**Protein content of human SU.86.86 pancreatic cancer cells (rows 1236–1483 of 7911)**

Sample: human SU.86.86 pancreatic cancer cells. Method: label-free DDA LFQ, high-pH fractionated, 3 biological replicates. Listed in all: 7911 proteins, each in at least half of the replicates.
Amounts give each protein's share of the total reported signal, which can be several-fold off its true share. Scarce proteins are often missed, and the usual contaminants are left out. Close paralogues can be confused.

| Rank | Gene | Protein name | Share (%) |
| --- | --- | --- | --- |
| 1236 | ANK3 | Ankyrin-3 | 0.015 |
| 1237 | ERLIN2 | Erlin-2 | 0.015 |
| 1238 | AATF | Protein AATF | 0.015 |
| 1239 | GOT1 | Aspartate aminotransferase, cytoplasmic | 0.015 |
| 1240 | RDH10 | Retinol dehydrogenase 10 | 0.015 |
| 1241 | PTPRJ | Receptor-type tyrosine-protein phosphatase eta | 0.015 |
| 1242 | MTHFD2 | Bifunctional methylenetetrahydrofolate dehydrogenase/cyclohydrolase, mitochondrial | 0.015 |
| 1243 | OCLN | Occludin | 0.015 |
| 1244 | LSM4 | U6 snRNA-associated Sm-like protein LSm4 | 0.015 |
| 1245 | LSS | Lanosterol synthase | 0.015 |
| 1246 | MAP1B | Microtubule-associated protein 1B | 0.015 |
| 1247 | PRKAR1A | cAMP-dependent protein kinase type I-alpha regulatory subunit | 0.014 |
| 1248 | LRRFIP1 | Leucine-rich repeat flightless-interacting protein 1 | 0.014 |
| 1249 | ATXN2L | Ataxin-2-like protein | 0.014 |
| 1250 | SBDS | Ribosome maturation protein SBDS | 0.014 |
| 1251 | SRP9 | Signal recognition particle 9 kDa protein | 0.014 |
| 1252 | TAPBP | Tapasin | 0.014 |
| 1253 | F11R | Junctional adhesion molecule A | 0.014 |
| 1254 | NOC2L | Nucleolar complex protein 2 homolog | 0.014 |
| 1255 | ADNP | Activity-dependent neuroprotector homeobox protein | 0.014 |
| 1256 | SNAP23 | Synaptosomal-associated protein 23 | 0.014 |
| 1257 | UBTF | Nucleolar transcription factor 1 | 0.014 |
| 1258 | PPA1 | Inorganic pyrophosphatase | 0.014 |
| 1259 | SLC25A22 | Mitochondrial glutamate carrier 1 | 0.014 |
| 1260 | RAVER1 | Ribonucleoprotein PTB-binding 1 | 0.014 |
| 1261 | MTX1 | Metaxin-1 | 0.014 |
| 1262 | TM9SF3 | Transmembrane 9 superfamily member 3 | 0.014 |
| 1263 | ACOT9 | Acyl-coenzyme A thioesterase 9, mitochondrial | 0.014 |
| 1264 | RBM17 | Splicing factor 45 | 0.014 |
| 1265 | CDK11B | Cyclin-dependent kinase 11B | 0.014 |
| 1266 | PYCR2 | Pyrroline-5-carboxylate reductase 2 | 0.014 |
| 1267 | TGFBI | Transforming growth factor-beta-induced protein ig-h3 | 0.014 |
| 1268 | CROCC | Rootletin | 0.014 |
| 1269 | TBL1XR1 | F-box-like/WD repeat-containing protein TBL1XR1 | 0.014 |
| 1270 | RFC3 | Replication factor C subunit 3 | 0.014 |
| 1271 | GTF2F2 | General transcription factor IIF subunit 2 | 0.014 |
| 1272 | NUP153 | Nuclear pore complex protein Nup153 | 0.014 |
| 1273 | POLR2C | DNA-directed RNA polymerase II subunit RPB3 | 0.014 |
| 1274 | YWHAH | 14-3-3 protein eta | 0.014 |
| 1275 | EPS8L2 | Epidermal growth factor receptor kinase substrate 8-like protein 2 | 0.014 |
| 1276 | PLOD1 | Procollagen-lysine,2-oxoglutarate 5-dioxygenase 1 | 0.014 |
| 1277 | STIM1 | Stromal interaction molecule 1 | 0.014 |
| 1278 | VDAC3 | Non-selective voltage-gated ion channel VDAC3 | 0.014 |
| 1279 | TSR1 | Pre-rRNA-processing protein TSR1 homolog | 0.014 |
| 1280 | SLC12A2 | Solute carrier family 12 member 2 | 0.014 |
| 1281 | PSMB3 | Proteasome subunit beta type-3 | 0.014 |
| 1282 | PDHX | Pyruvate dehydrogenase protein X component, mitochondrial | 0.014 |
| 1283 | ERGIC2 | Endoplasmic reticulum-Golgi intermediate compartment protein 2 | 0.014 |
| 1284 | CLINT1 | Clathrin interactor 1 | 0.014 |
| 1285 | DDX56 | Probable ATP-dependent RNA helicase DDX56 | 0.014 |
| 1286 | MYADM | Myeloid-associated differentiation marker | 0.014 |
| 1287 | TACSTD2 | Tumor-associated calcium signal transducer 2 | 0.014 |
| 1288 | UQCC2 | Ubiquinol-cytochrome c reductase complex assembly factor 2 | 0.014 |
| 1289 | WARS1 | Tryptophan--tRNA ligase, cytoplasmic | 0.014 |
| 1290 | ATP1B3 | Sodium/potassium-transporting ATPase subunit beta-3 | 0.014 |
| 1291 | TOMM34 | Mitochondrial import receptor subunit TOM34 | 0.014 |
| 1292 | PC | Pyruvate carboxylase, mitochondrial | 0.014 |
| 1293 | BZW1 | eIF5-mimic protein 2 | 0.014 |
| 1294 | RALA | Ras-related protein Ral-A | 0.014 |
| 1295 | CNN3 | Calponin-3 | 0.014 |
| 1296 | SUGT1 | Protein SGT1 homolog | 0.014 |
| 1297 | LBR | Delta(14)-sterol reductase LBR | 0.014 |
| 1298 | PLEKHA5 | Pleckstrin homology domain-containing family A member 5 | 0.014 |
| 1299 | EML4 | Echinoderm microtubule-associated protein-like 4 | 0.014 |
| 1300 | FBLL1 | RNA 2'-O-methyltransferase FBLL1 | 0.014 |
| 1301 | RBM27 | RNA-binding protein 27 | 0.014 |
| 1302 | ARFGAP1 | ADP-ribosylation factor GTPase-activating protein 1 | 0.014 |
| 1303 | NUFIP2 | FMR1-interacting protein NUFIP2 | 0.014 |
| 1304 | PAF1 | RNA polymerase II-associated factor 1 homolog | 0.014 |
| 1305 | SRP54 | Signal recognition particle subunit SRP54 | 0.014 |
| 1306 | VRK1 | Serine/threonine-protein kinase VRK1 | 0.014 |
| 1307 | SRSF6 | Serine/arginine-rich splicing factor 6 | 0.014 |
| 1308 | CPT1A | Carnitine O-palmitoyltransferase 1, liver isoform | 0.014 |
| 1309 | FASTKD2 | FAST kinase domain-containing protein 2, mitochondrial | 0.014 |
| 1310 | ITGB6 | Integrin beta-6 | 0.014 |
| 1311 | MARS1 | Methionine--tRNA ligase, cytoplasmic | 0.014 |
| 1312 | G3BP2 | Ras GTPase-activating protein-binding protein 2 | 0.014 |
| 1313 | YME1L1 | ATP-dependent zinc metalloprotease YME1L1 | 0.014 |
| 1314 | WDR46 | WD repeat-containing protein 46 | 0.014 |
| 1315 | RAD21 | Double-strand-break repair protein rad21 homolog | 0.014 |
| 1316 | USP39 | Ubiquitin carboxyl-terminal hydrolase 39 | 0.014 |
| 1317 | CDC73 | Parafibromin | 0.014 |
| 1318 | TTLL12 | Tubulin--tyrosine ligase-like protein 12 | 0.014 |
| 1319 | NMT1 | Glycylpeptide N-tetradecanoyltransferase 1 | 0.013 |
| 1320 | ERGIC3 | Endoplasmic reticulum-Golgi intermediate compartment protein 3 | 0.013 |
| 1321 | DCTN1 | Dynactin subunit 1 | 0.013 |
| 1322 | STK24 | Serine/threonine-protein kinase 24 | 0.013 |
| 1323 | FIP1L1 | Pre-mRNA 3'-end-processing factor FIP1 | 0.013 |
| 1324 | SLFN5 | Schlafen family member 5 | 0.013 |
| 1325 | NLN | Neurolysin, mitochondrial | 0.013 |
| 1326 | RRP1 | Ribosomal RNA processing protein 1 homolog A | 0.013 |
| 1327 | SERPINB2 | Plasminogen activator inhibitor 2 | 0.013 |
| 1328 | REEP5 | Receptor expression-enhancing protein 5 | 0.013 |
| 1329 | ZNF326 | DBIRD complex subunit ZNF326 | 0.013 |
| 1330 | NPC2 | NPC intracellular cholesterol transporter 2 | 0.013 |
| 1331 | PAK2 | Serine/threonine-protein kinase PAK 2 | 0.013 |
| 1332 | ERMP1 | Endoplasmic reticulum metallopeptidase 1 | 0.013 |
| 1333 | PHF3 | PHD finger protein 3 | 0.013 |
| 1334 | NCOA5 | Nuclear receptor coactivator 5 | 0.013 |
| 1335 | MYDGF | Myeloid-derived growth factor | 0.013 |
| 1336 | HARS1 | Histidine--tRNA ligase, cytoplasmic | 0.013 |
| 1337 | ADAM9 | Disintegrin and metalloproteinase domain-containing protein 9 | 0.013 |
| 1338 | AP2M1 | AP-2 complex subunit mu | 0.013 |
| 1339 | ARHGEF2 | Rho guanine nucleotide exchange factor 2 | 0.013 |
| 1340 | CTSA | Lysosomal protective protein | 0.013 |
| 1341 | COPZ1 | Coatomer subunit zeta-1 | 0.013 |
| 1342 | GRHPR | Glyoxylate reductase/hydroxypyruvate reductase | 0.013 |
| 1343 | SCAF8 | SR-related and CTD-associated factor 8 | 0.013 |
| 1344 | NAPRT | Nicotinate phosphoribosyltransferase | 0.013 |
| 1345 | PSAP | Prosaposin | 0.013 |
| 1346 | AAAS | Aladin | 0.013 |
| 1347 | NUP50 | Nuclear pore complex protein Nup50 | 0.013 |
| 1348 | NCKAP1 | Nck-associated protein 1 | 0.013 |
| 1349 | FAM162A | Protein FAM162A | 0.013 |
| 1350 | PAK4 | Serine/threonine-protein kinase PAK 4 | 0.013 |
| 1351 | PTGES2 | Prostaglandin E synthase 2 | 0.013 |
| 1352 | ME2 | NAD-dependent malic enzyme, mitochondrial | 0.013 |
| 1353 | MCCC1 | Methylcrotonoyl-CoA carboxylase subunit alpha, mitochondrial | 0.013 |
| 1354 | CPSF7 | Cleavage and polyadenylation specificity factor subunit 7 | 0.013 |
| 1355 | STAT3 | Signal transducer and activator of transcription 3 | 0.013 |
| 1356 | RRAS2 | Ras-related protein R-Ras2 | 0.013 |
| 1357 | THOC2 | THO complex subunit 2 | 0.013 |
| 1358 | PLS3 | Plastin-3 | 0.013 |
| 1359 | CHERP | Calcium homeostasis endoplasmic reticulum protein | 0.013 |
| 1360 | PSMB5 | Proteasome subunit beta type-5 | 0.013 |
| 1361 | PPP1CB | Serine/threonine-protein phosphatase PP1-beta catalytic subunit | 0.013 |
| 1362 | YWHAG | 14-3-3 protein gamma | 0.013 |
| 1363 | MRPL11 | Large ribosomal subunit protein uL11m | 0.013 |
| 1364 | RNF40 | E3 ubiquitin-protein ligase BRE1B | 0.013 |
| 1365 | SH3KBP1 | SH3 domain-containing kinase-binding protein 1 | 0.013 |
| 1366 | PTPRF | Receptor-type tyrosine-protein phosphatase F | 0.013 |
| 1367 | DNAJA2 | DnaJ homolog subfamily A member 2 | 0.013 |
| 1368 | HSDL2 | Hydroxysteroid dehydrogenase-like protein 2 | 0.013 |
| 1369 | PUS7 | Pseudouridylate synthase 7 homolog | 0.013 |
| 1370 | LYN | Tyrosine-protein kinase Lyn | 0.013 |
| 1371 | TXLNA | Alpha-taxilin | 0.013 |
| 1372 | NDUFB10 | NADH dehydrogenase [ubiquinone] 1 beta subcomplex subunit 10 | 0.013 |
| 1373 | MTA1 | Metastasis-associated protein MTA1 | 0.013 |
| 1374 | HSPA4L | Heat shock 70 kDa protein 4L | 0.013 |
| 1375 | TBCB | Tubulin-folding cofactor B | 0.013 |
| 1376 | POFUT1 | GDP-fucose protein O-fucosyltransferase 1 | 0.013 |
| 1377 | ADGRE5 | Adhesion G protein-coupled receptor E5 | 0.013 |
| 1378 | CDC37 | Hsp90 co-chaperone Cdc37 | 0.013 |
| 1379 | YWHAB | 14-3-3 protein beta/alpha | 0.013 |
| 1380 | PYGB | Glycogen phosphorylase, brain form | 0.013 |
| 1381 | UTP6 | U3 small nucleolar RNA-associated protein 6 homolog | 0.013 |
| 1382 | CPSF2 | Cleavage and polyadenylation specificity factor subunit 2 | 0.013 |
| 1383 | MAPK1 | Mitogen-activated protein kinase 1 | 0.013 |
| 1384 | BCAP31 | B-cell receptor-associated protein 31 | 0.013 |
| 1385 | ATP5PD | ATP synthase peripheral stalk subunit d, mitochondrial | 0.013 |
| 1386 | SLC25A12 | Electrogenic aspartate/glutamate antiporter SLC25A12, mitochondrial | 0.013 |
| 1387 | PTPRK | Receptor-type tyrosine-protein phosphatase kappa | 0.013 |
| 1388 | NDUFS2 | NADH dehydrogenase [ubiquinone] iron-sulfur protein 2, mitochondrial | 0.013 |
| 1389 | NUP54 | Nucleoporin p54 | 0.013 |
| 1390 | NDUFA9 | NADH dehydrogenase [ubiquinone] 1 alpha subcomplex subunit 9, mitochondrial | 0.013 |
| 1391 | RPF2 | Ribosome production factor 2 homolog | 0.013 |
| 1392 | PNP | Purine nucleoside phosphorylase | 0.013 |
| 1393 | COLGALT1 | Procollagen galactosyltransferase 1 | 0.013 |
| 1394 | NOLC1 | Nucleolar and coiled-body phosphoprotein 1 | 0.013 |
| 1395 | SLTM | SAFB-like transcription modulator | 0.013 |
| 1396 | PDCD5 | Programmed cell death protein 5 | 0.013 |
| 1397 | TRRAP | Transformation/transcription domain-associated protein | 0.013 |
| 1398 | EIF1AX | Eukaryotic translation initiation factor 1A, X-chromosomal | 0.013 |
| 1399 | TAGLN2 | Transgelin-2 | 0.013 |
| 1400 | CPSF3 | Cleavage and polyadenylation specificity factor subunit 3 | 0.013 |
| 1401 | PLD3 | 5'-3' exonuclease PLD3 | 0.012 |
| 1402 | AP3D1 | AP-3 complex subunit delta-1 | 0.012 |
| 1403 | DYNC1LI2 | Cytoplasmic dynein 1 light intermediate chain 2 | 0.012 |
| 1404 | KDM2A | Lysine-specific demethylase 2A | 0.012 |
| 1405 | TMED2 | Transmembrane emp24 domain-containing protein 2 | 0.012 |
| 1406 | HEXA | Beta-hexosaminidase subunit alpha | 0.012 |
| 1407 | LGALS3 | Galectin-3 | 0.012 |
| 1408 | EIF3J | Eukaryotic translation initiation factor 3 subunit J | 0.012 |
| 1409 | POLDIP2 | Polymerase delta-interacting protein 2 | 0.012 |
| 1410 | NOP14 | Nucleolar protein 14 | 0.012 |
| 1411 | TACC1 | Transforming acidic coiled-coil-containing protein 1 | 0.012 |
| 1412 | MRPL49 | Large ribosomal subunit protein mL49 | 0.012 |
| 1413 | GNAI3 | Guanine nucleotide-binding protein G(i) subunit alpha-3 | 0.012 |
| 1414 | CENPF | Centromere protein F | 0.012 |
| 1415 | TMED5 | Transmembrane emp24 domain-containing protein 5 | 0.012 |
| 1416 | DYNC1I2 | Cytoplasmic dynein 1 intermediate chain 2 | 0.012 |
| 1417 | PTBP3 | Polypyrimidine tract-binding protein 3 | 0.012 |
| 1418 | PPP1R10 | Serine/threonine-protein phosphatase 1 regulatory subunit 10 | 0.012 |
| 1419 | ZNF207 | BUB3-interacting and GLEBS motif-containing protein ZNF207 | 0.012 |
| 1420 | SIPA1L1 | Signal-induced proliferation-associated 1-like protein 1 | 0.012 |
| 1421 | MDH1 | Malate dehydrogenase, cytoplasmic | 0.012 |
| 1422 | RBM42 | RNA-binding protein 42 | 0.012 |
| 1423 | TEX10 | Testis-expressed protein 10 | 0.012 |
| 1424 | MRPL1 | Large ribosomal subunit protein uL1m | 0.012 |
| 1425 | ATAD3B | ATPase family AAA domain-containing protein 3B | 0.012 |
| 1426 | UNC45A | Protein unc-45 homolog A | 0.012 |
| 1427 | UBE2V1 | Ubiquitin-conjugating enzyme E2 variant 1 | 0.012 |
| 1428 | GSN | Gelsolin | 0.012 |
| 1429 | PYGL | Glycogen phosphorylase, liver form | 0.012 |
| 1430 | BANF1 | Barrier-to-autointegration factor | 0.012 |
| 1431 | NBAS | NBAS subunit of NRZ tethering complex | 0.012 |
| 1432 | SKIC8 | Superkiller complex protein 8 | 0.012 |
| 1433 | FABP5 | Fatty acid-binding protein 5 | 0.012 |
| 1434 | GGT1 | Glutathione hydrolase 1 proenzyme | 0.012 |
| 1435 | POLR1A | DNA-directed RNA polymerase I subunit RPA1 | 0.012 |
| 1436 | METAP1 | Methionine aminopeptidase 1 | 0.012 |
| 1437 | MACROD1 | ADP-ribose glycohydrolase MACROD1 | 0.012 |
| 1438 | PGM1 | Phosphoglucomutase-1 | 0.012 |
| 1439 | CD59 | CD59 glycoprotein | 0.012 |
| 1440 | SMARCE1 | SWI/SNF-related matrix-associated actin-dependent regulator of chromatin subfamily E member 1 | 0.012 |
| 1441 | VWA8 | von Willebrand factor A domain-containing protein 8 | 0.012 |
| 1442 | RHOG | Rho-related GTP-binding protein RhoG | 0.012 |
| 1443 | NOC3L | Nucleolar complex protein 3 homolog | 0.012 |
| 1444 | STAG2 | Cohesin subunit SA-2 | 0.012 |
| 1445 | CHD1 | Chromodomain-helicase-DNA-binding protein 1 | 0.012 |
| 1446 | GAR1 | H/ACA ribonucleoprotein complex subunit 1 | 0.012 |
| 1447 | CDV3 | Protein CDV3 homolog | 0.012 |
| 1448 | MET | Hepatocyte growth factor receptor | 0.012 |
| 1449 | COPS2 | COP9 signalosome complex subunit 2 | 0.012 |
| 1450 | RRP9 | U3 small nucleolar RNA-interacting protein 2 | 0.012 |
| 1451 | UBA3 | NEDD8-activating enzyme E1 catalytic subunit | 0.012 |
| 1452 | BDH1 | D-beta-hydroxybutyrate dehydrogenase, mitochondrial | 0.012 |
| 1453 | NAP1L4 | Nucleosome assembly protein 1-like 4 | 0.012 |
| 1454 | RBM34 | RNA-binding protein 34 | 0.012 |
| 1455 | ARFIP1 | Arfaptin-1 | 0.012 |
| 1456 | AP1G1 | AP-1 complex subunit gamma-1 | 0.012 |
| 1457 | TNS3 | Tensin-3 | 0.012 |
| 1458 | CLMN | Calmin | 0.012 |
| 1459 | PSMA3 | Proteasome subunit alpha type-3 | 0.012 |
| 1460 | TMSB4X | Thymosin beta-4 | 0.012 |
| 1461 | STX12 | Syntaxin-12 | 0.012 |
| 1462 | CNP | 2',3'-cyclic-nucleotide 3'-phosphodiesterase | 0.012 |
| 1463 | MFF | Mitochondrial fission factor | 0.012 |
| 1464 | UBR5 | E3 ubiquitin-protein ligase UBR5 | 0.012 |
| 1465 | SEC23B | Protein transport protein Sec23B | 0.012 |
| 1466 | MBOAT7 | Membrane-bound acylglycerophosphatidylinositol O-acyltransferase MBOAT7 | 0.012 |
| 1467 | ERCC3 | General transcription and DNA repair factor IIH helicase/translocase subunit XPB | 0.012 |
| 1468 | ATP6V1B2 | V-type proton ATPase subunit B, brain isoform | 0.012 |
| 1469 | FKBP10 | Peptidyl-prolyl cis-trans isomerase FKBP10 | 0.012 |
| 1470 | IDH3G | Isocitrate dehydrogenase [NAD] subunit gamma, mitochondrial | 0.012 |
| 1471 | RAB4B | Ras-related protein Rab-4B | 0.012 |
| 1472 | HMGB2 | High mobility group protein B2 | 0.012 |
| 1473 | URB1 | Nucleolar pre-ribosomal-associated protein 1 | 0.012 |
| 1474 | WDR5 | WD repeat-containing protein 5 | 0.012 |
| 1475 | RAB18 | Ras-related protein Rab-18 | 0.012 |
| 1476 | CLPB | Mitochondrial disaggregase | 0.012 |
| 1477 | SPTLC2 | Serine palmitoyltransferase 2 | 0.012 |
| 1478 | SIN3A | Paired amphipathic helix protein Sin3a | 0.012 |
| 1479 | FNDC3A | Fibronectin type-III domain-containing protein 3A | 0.012 |
| 1480 | NDUFA5 | NADH dehydrogenase [ubiquinone] 1 alpha subcomplex subunit 5 | 0.012 |
| 1481 | INTS1 | Integrator complex subunit 1 | 0.012 |
| 1482 | HACD3 | Very-long-chain (3R)-3-hydroxyacyl-CoA dehydratase 3 | 0.012 |
| 1483 | MRPL19 | Large ribosomal subunit protein bL19m | 0.012 |